**At4g24730 (Manganese-dependent ADP-ribose/CDP-alcohol diphosphatase), Arabidopsis thaliana**

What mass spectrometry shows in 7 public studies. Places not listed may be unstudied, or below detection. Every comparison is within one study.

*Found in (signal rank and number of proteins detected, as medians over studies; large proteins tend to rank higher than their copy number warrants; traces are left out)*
- seedling: #3000 of 6100 (5 studies, 2000 to 3700)
- whole plant: #4600 of 8400 (2 studies, 2900 to 6200)

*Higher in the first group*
- nitrogen starvation vs control with nitrogen, in atg5 knockout, in Arabidopsis thaliana plants: 1.9× (n=4)